Title: Proteome of an uninfected three-dimensional human colon tissue model (rows 1–537 of 1074)

Human intestinal cells were grown as a three-dimensional tissue model built to reproduce key features of the colon lining. These uninfected cultures are the baseline for studying early infection by the parasite Entamoeba histolytica, the cause of amebiasis.

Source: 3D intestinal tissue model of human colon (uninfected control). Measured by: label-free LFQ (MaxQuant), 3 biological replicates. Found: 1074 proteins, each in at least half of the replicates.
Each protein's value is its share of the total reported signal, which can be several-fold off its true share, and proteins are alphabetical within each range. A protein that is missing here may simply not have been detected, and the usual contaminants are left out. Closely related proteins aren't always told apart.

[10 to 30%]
• ACTG1 (Actin, cytoplasmic 2)

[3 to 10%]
• KRT8 (Keratin, type II cytoskeletal 8)

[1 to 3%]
• ALDOA (Fructose-bisphosphate aldolase A)
• CKB (Creatine kinase B-type)
• ENO1 (Alpha-enolase)
• EZR (Ezrin)
• GAPDH (Glyceraldehyde-3-phosphate dehydrogenase)
• H4C1 (Histone H4)
• KRT18 (Keratin, type I cytoskeletal 18)
• KRT19 (Keratin, type I cytoskeletal 19)
• LDHA (L-lactate dehydrogenase A chain)
• LGALS3 (Galectin-3)
• PGK1 (Phosphoglycerate kinase 1)
• PKM (Pyruvate kinase PKM)
• PPIA (Peptidyl-prolyl cis-trans isomerase A)
• TPI1 (Triosephosphate isomerase)
• VIL1 (Villin-1)

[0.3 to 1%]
• ABCB1 (ATP-dependent translocase ABCB1)
• ACTC1/ACTG2/ACTA1/… (Actin, alpha cardiac muscle 1)
• ACTN4 (Alpha-actinin-4)
• AGT (Angiotensinogen)
• ALPI (Intestinal-type alkaline phosphatase)
• ANXA2/ANXA2P2 (Annexin A2)
• CAP1 (Adenylyl cyclase-associated protein 1)
• CDHR5 (Cadherin-related family member 5)
• CFL1 (Cofilin-1)
• CLIC1 (Chloride intracellular channel protein 1)
• CST3 (Cystatin-C)
• CTSB (Cathepsin B)
• DPP4 (Dipeptidyl peptidase 4)
• EEF1A1P5/EEF1A1 (Putative elongation factor 1-alpha-like 3)
• EEF2 (Elongation factor 2)
• GPI (Glucose-6-phosphate isomerase)
• GSTP1 (Glutathione S-transferase P)
• H2AC20/H2AC18 (Histone H2A type 2-C)
• H2BC21 (Histone H2B type 2-E)
• H3C15 (Histone H3.2)
• HNRNPA1/HNRNPA1L2 (Heterogeneous nuclear ribonucleoprotein A1)
• HNRNPA2B1 (Heterogeneous nuclear ribonucleoproteins A2/B1)
• HSP90AB1 (Heat shock protein HSP 90-beta)
• HSPA1B/HSPA1A (Heat shock 70 kDa protein 1B)
• HSPA5 (Endoplasmic reticulum chaperone BiP)
• HSPA8 (Heat shock cognate 71 kDa protein)
• HSPD1 (60 kDa heat shock protein, mitochondrial)
• LDHB (L-lactate dehydrogenase B chain)
• MAP2K1 (Dual specificity mitogen-activated protein kinase kinase 1)
• MEP1A (Meprin A subunit alpha)
• MUC5AC (Mucin-5AC)
• NHERF1 (Na(+)/H(+) exchange regulatory cofactor NHE-RF1)
• NPM1 (Nucleophosmin)
• PDIA3 (Protein disulfide-isomerase A3)
• PGAM1 (Phosphoglycerate mutase 1)
• PRDX1 (Peroxiredoxin-1)
• STAM/STAM2 (Signal transducing adapter molecule 1)
• SUSD2 (Sushi domain-containing protein 2)
• TKT (Transketolase)
• TUBA1B (Tubulin alpha-1B chain)
• TUBB4B/TUBB4A (Tubulin beta-4B chain)
• YWHAE (14-3-3 protein epsilon)
• YWHAZ (14-3-3 protein zeta/delta)

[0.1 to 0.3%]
• AGR2 (Anterior gradient protein 2 homolog)
• AHCY (Adenosylhomocysteinase)
• AHNAK (Neuroblast differentiation-associated protein AHNAK)
• ANXA4 (Annexin A4)
• APLP2 (Amyloid beta precursor like protein 2)
• APOD (Apolipoprotein D)
• APOE (Apolipoprotein E)
• ATIC (Bifunctional purine biosynthesis protein ATIC)
• ATP1A1 (Sodium/potassium-transporting ATPase subunit alpha-1)
• AZU1 (Azurocidin)
• B2M (Beta-2-microglobulin)
• CA2 (Carbonic anhydrase 2)
• CALR (Calreticulin)
• CD59 (CD59 glycoprotein)
• CEACAM1 (Cell adhesion molecule CEACAM1)
• CEACAM5 (Cell adhesion molecule CEACAM5)
• CHMP4B (Charged multivesicular body protein 4b)
• CLTC (Clathrin heavy chain 1)
• COL6A1 (Collagen alpha-1(VI) chain)
• CTSD (Cathepsin D)
• EEF1G (Elongation factor 1-gamma)
• EFNA1 (Ephrin-A1)
• EIF4A1 (Eukaryotic initiation factor 4A-I)
• ENPP7 (Ectonucleotide pyrophosphatase/phosphodiesterase family member 7)
• EPS8 (Epidermal growth factor receptor kinase substrate 8)
• EPS8L2 (Epidermal growth factor receptor kinase substrate 8-like protein 2)
• ERO1A (ERO1-like protein alpha)
• FABP1 (Fatty acid-binding protein, liver)
• FASN (Fatty acid synthase)
• FCGBP (IgGFc-binding protein)
• FLNA (Filamin-A)
• FLNB (Filamin-B)
• FN1 (Fibronectin)
• GAA (Lysosomal alpha-glucosidase)
• GDI2 (Rab GDP dissociation inhibitor beta)
• GNB1 (Guanine nucleotide-binding protein G(I)/G(S)/G(T) subunit beta-1)
• GNS (N-acetylglucosamine-6-sulfatase)
• H1-4 (Histone H1.4)
• HMGB1 (High mobility group protein B1)
• HNRNPC (Heterogeneous nuclear ribonucleoproteins C1/C2)
• HSP90AA1 (Heat shock protein HSP 90-alpha)
• HSP90B1 (Endoplasmin)
• HSPE1 (10 kDa heat shock protein, mitochondrial)
• HSPG2 (Basement membrane-specific heparan sulfate proteoglycan core protein)
• IDH1 (Isocitrate dehydrogenase [NADP] cytoplasmic)
• KPNB1 (Importin subunit beta-1)
• LGALS1 (Galectin-1)
• LGALS3BP (Galectin-3-binding protein)
• LIMA1 (LIM domain and actin-binding protein 1)
• LMNA (Prelamin-A/C)
• MDH2 (Malate dehydrogenase, mitochondrial)
• MELTF (Melanotransferrin)
• MIF (Macrophage migration inhibitory factor)
• MUC13 (Mucin-13)
• MYL6 (Myosin light polypeptide 6)
• MYO7B (Unconventional myosin-VIIb)
• NCL (Nucleolin)
• NDRG1 (Protein NDRG1)
• NME2/NME2P1 (Nucleoside diphosphate kinase B)
• P4HB (Protein disulfide-isomerase)
• PDIA6 (Protein disulfide-isomerase A6)
• PFN1 (Profilin-1)
• POSTN (Periostin)
• PRDX2 (Peroxiredoxin-2)
• PRDX6 (Peroxiredoxin-6)
• PRSS8 (Prostasin)
• PSAP (Prosaposin)
• RAC1/RAC3 (Ras-related C3 botulinum toxin substrate 1)
• RAN (GTP-binding nuclear protein Ran)
• RDX (Radixin)
• RPL11 (Large ribosomal subunit protein uL5)
• RPS27A/UBB/UBC (Ubiquitin-ribosomal protein eS31 fusion protein)
• S100A10 (Protein S100-A10)
• S100A6 (Protein S100-A6)
• SLC2A3/SLC2A14 (Solute carrier family 2, facilitated glucose transporter member 3)
• SOD1 (Superoxide dismutase [Cu-Zn])
• SPINT1 (Kunitz-type protease inhibitor 1)
• SPTBN1 (Spectrin beta chain, non-erythrocytic 1)
• TAGLN2 (Transgelin-2)
• TALDO1 (Transaldolase)
• TLN1 (Talin-1)
• TMSB10 (Thymosin beta-10)
• TMSB4X (Thymosin beta-4)
• TPM4 (Tropomyosin alpha-4 chain)
• TUBB (Tubulin beta chain)
• TXN (Thioredoxin)
• UBA1 (Ubiquitin-like modifier-activating enzyme 1)
• VCL (Vinculin)
• VCP (Transitional endoplasmic reticulum ATPase)
• VIM (Vimentin)
• VNN1 (Pantetheinase)
• WDR1 (WD repeat-containing protein 1)
• YWHAB (14-3-3 protein beta/alpha)
• YWHAG (14-3-3 protein gamma)

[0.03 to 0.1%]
• AARS1 (Alanine--tRNA ligase, cytoplasmic)
• ACE2 (Angiotensin-converting enzyme 2)
• ACLY (ATP-citrate synthase)
• ACTN1 (Alpha-actinin-1)
• ACY1 (Aminoacylase-1)
• AGRN (Agrin)
• AKR1C3 (Aldo-keto reductase family 1 member C3)
• ALDH18A1 (Delta-1-pyrroline-5-carboxylate synthase)
• ALDH1A1 (Aldehyde dehydrogenase 1A1)
• ALDOB (Fructose-bisphosphate aldolase B)
• ALDOC (Fructose-bisphosphate aldolase C)
• ALPG (Alkaline phosphatase, germ cell type)
• ANPEP (Aminopeptidase N)
• ANXA5 (Annexin A5)
• AP2B1 (AP-2 complex subunit beta)
• APP (Amyloid-beta precursor protein)
• ARF1/ARF3 (ADP-ribosylation factor 1)
• ARHGDIA (Rho GDP-dissociation inhibitor 1)
• ATP5F1B (ATP synthase F(1) complex subunit beta, mitochondrial)
• C4A/C4B (Complement C4-A)
• CAPZB (F-actin-capping protein subunit beta)
• CCT2 (T-complex protein 1 subunit beta)
• CCT3 (T-complex protein 1 subunit gamma)
• CCT4 (T-complex protein 1 subunit delta)
• CCT5 (T-complex protein 1 subunit epsilon)
• CCT6A (T-complex protein 1 subunit zeta)
• CCT7 (T-complex protein 1 subunit eta)
• CCT8 (T-complex protein 1 subunit theta)
• CD55 (Complement decay-accelerating factor)
• CD9 (CD9 antigen)
• CDC42 (Cell division control protein 42 homolog)
• CDH17 (Cadherin-17)
• CFB (Complement factor B)
• CHI3L1 (Chitinase-3-like protein 1)
• CLSTN1 (Calsyntenin-1)
• COL1A1 (Collagen alpha-1(I) chain)
• COMT (Catechol O-methyltransferase)
• COPA (Coatomer subunit alpha)
• CORO1B (Coronin-1B)
• CORO1C (Coronin-1C)
• COTL1 (Coactosin-like protein)
• CSE1L (Exportin-2)
• CTSG (Cathepsin G)
• CTSZ (Cathepsin Z)
• DBI (Acyl-CoA-binding protein)
• DDT/DDTL (D-dopachrome decarboxylase)
• DKK1 (Dickkopf-related protein 1)
• DPEP1 (Dipeptidase 1)
• DPYSL2 (Dihydropyrimidinase-related protein 2)
• DSP (Desmoplakin)
• DSTN (Destrin)
• EEF1D (Elongation factor 1-delta)
• EHD1 (EH domain-containing protein 1)
• EIF4A2 (Eukaryotic initiation factor 4A-II)
• EIF5A/EIF5A2/EIF5AL1 (Eukaryotic translation initiation factor 5A-1)
• EIF6 (Eukaryotic translation initiation factor 6)
• ELANE (Neutrophil elastase)
• EPRS1 (Bifunctional glutamate/proline--tRNA ligase)
• EPS8L3 (Epidermal growth factor receptor kinase substrate 8-like protein 3)
• F10 (Coagulation factor X)
• F11 (Coagulation factor XI)
• FKBP1A (Peptidyl-prolyl cis-trans isomerase FKBP1A)
• FKBP3 (Peptidyl-prolyl cis-trans isomerase FKBP3)
• FKBP4 (Peptidyl-prolyl cis-trans isomerase FKBP4)
• FSTL3 (Follistatin-related protein 3)
• GANAB (Neutral alpha-glucosidase AB)
• GFPT1 (Glutamine--fructose-6-phosphate aminotransferase [isomerizing] 1)
• GLO1 (Lactoylglutathione lyase)
• GNA11 (Guanine nucleotide-binding protein subunit alpha-11)
• GNAS (Guanine nucleotide-binding protein G(s) subunit alpha isoforms short)
• GNB2 (Guanine nucleotide-binding protein G(I)/G(S)/G(T) subunit beta-2)
• GNG12 (Guanine nucleotide-binding protein G(I)/G(S)/G(O) subunit gamma-12)
• GOLM1 (Golgi membrane protein 1)
• GPRC5A (Retinoic acid-induced protein 3)
• GSN (Gelsolin)
• GSTO1 (Glutathione S-transferase omega-1)
• H1-5 (Histone H1.5)
• H2BC4/H2BC14/H2BC15/… (Histone H2B type 1-C/E/F/G/I)
• HEPH (Hephaestin)
• HEXB (Beta-hexosaminidase subunit beta)
• HINT1 (Adenosine 5'-monophosphoramidase HINT1)
• HIP1R (Huntingtin-interacting protein 1-related protein)
• HLA-A (HLA class I histocompatibility antigen, A alpha chain)
• HMGB2 (High mobility group protein B2)
• HNRNPA3 (Heterogeneous nuclear ribonucleoprotein A3)
• HNRNPD (Heterogeneous nuclear ribonucleoprotein D0)
• HNRNPH1 (Heterogeneous nuclear ribonucleoprotein H)
• HNRNPK (Heterogeneous nuclear ribonucleoprotein K)
• HNRNPL (Heterogeneous nuclear ribonucleoprotein L)
• HNRNPU (Heterogeneous nuclear ribonucleoprotein U)
• HSP90AB2P (Putative heat shock protein HSP 90-beta 2)
• HSPA4 (Heat shock 70 kDa protein 4)
• HSPA9 (Stress-70 protein, mitochondrial)
• HSPB1 (Heat shock protein beta-1)
• ICAM1 (Intercellular adhesion molecule 1)
• IGF2BP1 (Insulin-like growth factor 2 mRNA-binding protein 1)
• IGFBP1 (Insulin-like growth factor-binding protein 1)
• IGFBP2 (Insulin-like growth factor-binding protein 2)
• IQGAP1 (Ras GTPase-activating-like protein IQGAP1)
• ITGB1 (Integrin beta-1)
• JUP (Junction plakoglobin)
• LASP1 (LIM and SH3 domain protein 1)
• LCP1 (Plastin-2)
• LRP1 (Prolow-density lipoprotein receptor-related protein 1)
• LSR (Lipolysis-stimulated lipoprotein receptor)
• LYZ (Lysozyme C)
• MACROH2A1 (Core histone macro-H2A.1)
• MARCKS (Myristoylated alanine-rich C-kinase substrate)
• MDH1 (Malate dehydrogenase, cytoplasmic)
• ME1 (NADP-dependent malic enzyme)
• MSN (Moesin)
• MYH9 (Myosin-9)
• MYO15B (Unconventional myosin-XVB)
• MYO1A (Unconventional myosin-Ia)
• MYO1B (Unconventional myosin-Ib)
• MYO1C (Unconventional myosin-Ic)
• MYO1D (Unconventional myosin-Id)
• NEU1 (Sialidase-1)
• NPC2 (NPC intracellular cholesterol transporter 2)
• NPEPPS (Puromycin-sensitive aminopeptidase)
• NUCB1 (Nucleobindin-1)
• PAICS (Bifunctional phosphoribosylaminoimidazole carboxylase/phosphoribosylaminoimidazole succinocarboxamide synthetase)
• PARK7 (Parkinson disease protein 7)
• PCBP1 (Poly(rC)-binding protein 1)
• PCNA (Proliferating cell nuclear antigen)
• PDCD6IP (Programmed cell death 6-interacting protein)
• PDIA4 (Protein disulfide-isomerase A4)
• PEBP1 (Phosphatidylethanolamine-binding protein 1)
• PEPD (Xaa-Pro dipeptidase)
• PFKP (ATP-dependent 6-phosphofructokinase, platelet type)
• PGD (6-phosphogluconate dehydrogenase, decarboxylating)
• PI3 (Elafin)
• PLCB3 (1-phosphatidylinositol 4,5-bisphosphate phosphodiesterase beta-3)
• PLEC (Plectin)
• PLS1 (Plastin-1)
• PPA1 (Inorganic pyrophosphatase)
• PPIB (Peptidyl-prolyl cis-trans isomerase B)
• PPP1CA (Serine/threonine-protein phosphatase PP1-alpha catalytic subunit)
• PPP2R1A (Serine/threonine-protein phosphatase 2A 65 kDa regulatory subunit A alpha isoform)
• PPT1 (Palmitoyl-protein thioesterase 1)
• PRAP1 (Proline-rich acidic protein 1)
• PRDX3 (Thioredoxin-dependent peroxide reductase, mitochondrial)
• PRDX5 (Peroxiredoxin-5, mitochondrial)
• PRKCSH (Glucosidase 2 subunit beta)
• PROS1 (Vitamin K-dependent protein S)
• PRTN3 (Myeloblastin)
• PSMA1 (Proteasome subunit alpha type-1)
• PSMA2 (Proteasome subunit alpha type-2)
• PSMA5 (Proteasome subunit alpha type-5)
• PSMA6 (Proteasome subunit alpha type-6)
• PSMB1 (Proteasome subunit beta type-1)
• PSMB5 (Proteasome subunit beta type-5)
• PSMB6 (Proteasome subunit beta type-6)
• PTBP1 (Polypyrimidine tract-binding protein 1)
• PVR (Poliovirus receptor)
• PYGL (Glycogen phosphorylase, liver form)
• QPRT (Nicotinate-nucleotide pyrophosphorylase [carboxylating])
• QSOX1 (Sulfhydryl oxidase 1)
• RAB1A (Ras-related protein Rab-1A)
• RACK1 (Small ribosomal subunit protein RACK1)
• RANBP1 (Ran-specific GTPase-activating protein)
• RAP1B/RAP1A/RAP1BL (Ras-related protein Rap-1b)
• RHOC (Rho-related GTP-binding protein RhoC)
• RNASET2 (Ribonuclease T2)
• RNPEP (Aminopeptidase B)
• RPL10A (Large ribosomal subunit protein uL1)
• RPL15 (Large ribosomal subunit protein eL15)
• RPL18 (Large ribosomal subunit protein eL18)
• RPL21 (Large ribosomal subunit protein eL21)
• RPL26/RPL26L1 (Large ribosomal subunit protein uL24)
• RPL3 (Large ribosomal subunit protein uL3)
• RPL32 (Large ribosomal subunit protein eL32)
• RPL4 (Large ribosomal subunit protein uL4)
• RPL5 (Large ribosomal subunit protein uL18)
• RPL7 (Large ribosomal subunit protein uL30)
• RPL7A (Large ribosomal subunit protein eL8)
• RPL8 (Large ribosomal subunit protein uL2)
• RPLP0 (Large ribosomal subunit protein uL10)
• RPLP1 (Large ribosomal subunit protein P1)
• RPLP2 (Large ribosomal subunit protein P2)
• RPS11 (Small ribosomal subunit protein uS17)
• RPS12 (Small ribosomal subunit protein eS12)
• RPS18 (Small ribosomal subunit protein uS13)
• RPS2 (Small ribosomal subunit protein uS5)
• RPS25 (Small ribosomal subunit protein eS25)
• RPS3A (Small ribosomal subunit protein eS1)
• RPS4X (Small ribosomal subunit protein eS4, X isoform)
• RPS6 (Small ribosomal subunit protein eS6)
• RPS7 (Small ribosomal subunit protein eS7)
• RPS8 (Small ribosomal subunit protein eS8)
• RPS9 (Small ribosomal subunit protein uS4)
• RPSA (Small ribosomal subunit protein uS2)
• S100A11 (Protein S100-A11)
• S100A14 (Protein S100-A14)
• S100A16 (Protein S100-A16)
• SCARB1 (Scavenger receptor class B member 1)
• SDCBP2 (Syntenin-2)
• SERPINB1 (Leukocyte elastase inhibitor)
• SERPINH1 (Serpin H1)
• SFN (14-3-3 protein sigma)
• SFPQ (Splicing factor, proline- and glutamine-rich)
• SH3BGRL3 (SH3 domain-binding glutamic acid-rich-like protein 3)
• SIAE (Sialate O-acetylesterase)
• SLC11A2 (Natural resistance-associated macrophage protein 2)
• SLC26A2 (Sulfate transporter)
• SLC2A1 (Solute carrier family 2, facilitated glucose transporter member 1)
• SLC2A5 (Solute carrier family 2, facilitated glucose transporter member 5)
• SPINT2 (Kunitz-type protease inhibitor 2)
• SPTAN1 (Spectrin alpha chain, non-erythrocytic 1)
• STIP1 (Stress-induced-phosphoprotein 1)
• STOM (Stomatin)
• STXBP2 (Syntaxin-binding protein 2)
• SUMO2 (Small ubiquitin-related modifier 2)
• TBCA (Tubulin-specific chaperone A)
• TFRC (Transferrin receptor protein 1)
• TGFBI (Transforming growth factor-beta-induced protein ig-h3)
• TIMP1 (Metalloproteinase inhibitor 1)
• TIMP2 (Metalloproteinase inhibitor 2)
• TPM3 (Tropomyosin alpha-3 chain)
• TPP1 (Tripeptidyl-peptidase 1)
• TPT1 (Translationally-controlled tumor protein)
• TUBA1C (Tubulin alpha-1C chain)
• TXNDC5 (Thioredoxin domain-containing protein 5)
• UCHL1 (Ubiquitin carboxyl-terminal hydrolase isozyme L1)
• UGP2 (UTP--glucose-1-phosphate uridylyltransferase)
• VAT1 (Synaptic vesicle membrane protein VAT-1 homolog)
• VDAC1 (Non-selective voltage-gated ion channel VDAC1)
• VNN2 (Pantetheine hydrolase VNN2)
• XPO1 (Exportin-1)
• XRCC5 (X-ray repair cross-complementing protein 5)
• XRCC6 (X-ray repair cross-complementing protein 6)
• YWHAQ (14-3-3 protein theta)

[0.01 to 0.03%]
• ACAT2 (Acetyl-CoA acetyltransferase, cytosolic)
• ACTR3 (Actin-related protein 3)
• AK2 (Adenylate kinase 2, mitochondrial)
• AKR1C1 (Aldo-keto reductase family 1 member C1)
• ANKS4B (Ankyrin repeat and SAM domain-containing protein 4B)
• ANP32A (Acidic leucine-rich nuclear phosphoprotein 32 family member A)
• ANP32B (Acidic leucine-rich nuclear phosphoprotein 32 family member B)
• ANXA3 (Annexin A3)
• APEX1 (DNA repair nuclease/redox regulator APEX1)
• ARPC1B (Actin-related protein 2/3 complex subunit 1B)
• ASAH1 (Acid ceramidase)
• ATP5F1A (ATP synthase F(1) complex subunit alpha, mitochondrial)
• BAIAP2L1 (BAR/IMD domain-containing adapter protein 2-like 1)
• BCAM (Basal cell adhesion molecule)
• BLVRB (Flavin reductase (NADPH))
• CACYBP (Calcyclin-binding protein)
• CALM3/CALM2/CALM1 (Calmodulin-3)
• CAND1 (Cullin-associated NEDD8-dissociated protein 1)
• CANX (Calnexin)
• CAPN2 (Calpain-2 catalytic subunit)
• CAPZA1 (F-actin-capping protein subunit alpha-1)
• CAT (Catalase)
• CBR1 (Carbonyl reductase [NADPH] 1)
• CDH1 (Cadherin-1)
• CEACAM7 (Cell adhesion molecule CEACAM7)
• CLEC11A (C-type lectin domain family 11 member A)
• CLIC5 (Chloride intracellular channel protein 5)
• CMPK1 (UMP-CMP kinase)
• COL1A2 (Collagen alpha-2(I) chain)
• CRABP2 (Cellular retinoic acid-binding protein 2)
• CSTB (Cystatin-B)
• CTNNA1 (Catenin alpha-1)
• CTSA (Lysosomal protective protein)
• CTSC (Dipeptidyl peptidase 1)
• CTTN (Src substrate cortactin)
• DDX39B (Spliceosome RNA helicase DDX39B)
• DHX9 (ATP-dependent RNA helicase A)
• DPP3 (Dipeptidyl peptidase 3)
• DPP7 (Dipeptidyl peptidase 2)
• DYNC1H1 (Cytoplasmic dynein 1 heavy chain 1)
• ECHS1 (Enoyl-CoA hydratase, mitochondrial)
• EEF1B2 (Elongation factor 1-beta)
• EIF4H (Eukaryotic translation initiation factor 4H)
• EML4 (Echinoderm microtubule-associated protein-like 4)
• EPCAM (Epithelial cell adhesion molecule)
• ERH (Enhancer of rudimentary homolog)
• ERP29 (Endoplasmic reticulum resident protein 29)
• FAM3C (Protein FAM3C)
• FDPS (Farnesyl pyrophosphate synthase)
• FLNC (Filamin-C)
• FUS (RNA-binding protein FUS)
• GARS1 (Glycine--tRNA ligase)
• GLRX (Glutaredoxin-1)
• GLUD1/GLUD2 (Glutamate dehydrogenase 1, mitochondrial)
• GNPDA1 (Glucosamine-6-phosphate deaminase 1)
• GOT1 (Aspartate aminotransferase, cytoplasmic)
• GPA33 (Cell surface A33 antigen)
• GSR (Glutathione reductase, mitochondrial)
• GSS (Glutathione synthetase)
• H2AC14/H2AC12/H2AJ/… (Histone H2A type 1-J)
• HADHB (Trifunctional enzyme subunit beta, mitochondrial)
• HDGF (Hepatoma-derived growth factor)
• HEXA (Beta-hexosaminidase subunit alpha)
• HMGA1 (High mobility group protein HMG-I/HMG-Y)
• HNRNPAB (Heterogeneous nuclear ribonucleoprotein A/B)
• HNRNPM (Heterogeneous nuclear ribonucleoprotein M)
• IGF2R (Cation-independent mannose-6-phosphate receptor)
• IGFBP7 (Insulin-like growth factor-binding protein 7)
• ILF3 (Interleukin enhancer-binding factor 3)
• LAMA5 (Laminin subunit alpha-5)
• LIPA (Lysosomal acid lipase/cholesteryl ester hydrolase)
• LRRC59 (Leucine-rich repeat-containing protein 59)
• LY75 (Lymphocyte antigen 75)
• MAPRE1 (Microtubule-associated protein RP/EB family member 1)
• MTHFD1 (C-1-tetrahydrofolate synthase, cytoplasmic)
• MTPN (Myotrophin)
• MUC3A/MUC3B (Mucin-3A)
• MYDGF (Myeloid-derived growth factor)
• MYH14 (Myosin-14)
• MYO6 (Unconventional myosin-VI)
• NME1 (Nucleoside diphosphate kinase A)
• NONO (Non-POU domain-containing octamer-binding protein)
• NUDC (Nuclear migration protein nudC)
• OLA1 (Obg-like ATPase 1)
• PA2G4 (Proliferation-associated protein 2G4)
• PABPC1 (Polyadenylate-binding protein 1)
• PAM (Peptidyl-glycine alpha-amidating monooxygenase)
• PCBD1 (Pterin-4-alpha-carbinolamine dehydratase)
• PCMT1 (Protein-L-isoaspartate(D-aspartate) O-methyltransferase)
• PDCD10 (Programmed cell death protein 10)
• PDLIM1 (PDZ and LIM domain protein 1)
• PDXK (Pyridoxal kinase)
• PHB1 (Prohibitin 1)
• PHGDH (D-3-phosphoglycerate dehydrogenase)
• PLS3 (Plastin-3)
• PNP (Purine nucleoside phosphorylase)
• PROCR (Endothelial protein C receptor)
• PSMA3 (Proteasome subunit alpha type-3)
• PSMA4 (Proteasome subunit alpha type-4)
• PSMA7 (Proteasome subunit alpha type-7)
• PSMB2 (Proteasome subunit beta type-2)
• PSMD2 (26S proteasome non-ATPase regulatory subunit 2)
• PSMD6 (26S proteasome non-ATPase regulatory subunit 6)
• PSME1 (Proteasome activator complex subunit 1)
• PSME2 (Proteasome activator complex subunit 2)
• PSPH (Phosphoserine phosphatase)
• PTGES3 (Prostaglandin E synthase 3)
• PTMA (Prothymosin alpha)
• RAB11A/RAB11B (Ras-related protein Rab-11A)
• RAD23B (UV excision repair protein RAD23 homolog B)
• RALA (Ras-related protein Ral-A)
• RPL10/RPL10L (Large ribosomal subunit protein uL16)
• RPL13 (Large ribosomal subunit protein eL13)
• RPL14 (Large ribosomal subunit protein eL14)
• RPL17 (Large ribosomal subunit protein uL22)
• RPL19 (Large ribosomal subunit protein eL19)
• RPL22 (Large ribosomal subunit protein eL22)
• RPL27 (Large ribosomal subunit protein eL27)
• RPL30 (Large ribosomal subunit protein eL30)
• RPL34 (Large ribosomal subunit protein eL34)
• RPL6 (Large ribosomal subunit protein eL6)
• RPS13 (Small ribosomal subunit protein uS15)
• RPS15 (Small ribosomal subunit protein uS19)
• RPS16 (Small ribosomal subunit protein uS9)
• RPS17 (Small ribosomal subunit protein eS17)
• RPS20 (Small ribosomal subunit protein uS10)
• RPS28 (Small ribosomal subunit protein eS28)
• RPS3 (Small ribosomal subunit protein uS3)
• RPS5 (Small ribosomal subunit protein uS7)
• SDF4 (45 kDa calcium-binding protein)
• SEPTIN7 (Septin-7)
• SERPINB6 (Serpin B6)
• SET/SETSIP (Protein SET)
• SLC15A1 (Solute carrier family 15 member 1)
• SLC25A5 (ADP/ATP translocase 2)
• SLC3A1 (Amino acid transporter heavy chain SLC3A1)
• SSB (Lupus La protein)
• STC1 (Stanniocalcin-1)
• STMN1 (Stathmin)
• TCP1 (T-complex protein 1 subunit alpha)
• THBS1 (Thrombospondin-1)
• TPD52L2 (Tumor protein D54)
• TRIM28 (Transcription intermediary factor 1-beta)
• UBE2L3/UBE2L5 (Ubiquitin-conjugating enzyme E2 L3)
• UBE2N (Ubiquitin-conjugating enzyme E2 N)
• UBE2V1 (Ubiquitin-conjugating enzyme E2 variant 1)
• ULBP2/RAET1L/RAET1G (UL16-binding protein 2)
• USH1C (Harmonin)
• VASP (Vasodilator-stimulated phosphoprotein)
• VTA1 (Vacuolar protein sorting-associated protein VTA1 homolog)
• YWHAH (14-3-3 protein eta)

Brush-border and absorptive-cell proteins such as villin-1, ezrin, dipeptidyl peptidase 4, meprin A, cadherin-related family member 5 and intestinal alkaline phosphatase rank high. Alongside them are the simple-epithelium keratins 8, 18 and 19 and the gel-forming mucin MUC5AC. Together these show that the model carries both absorptive and mucus-producing epithelial features.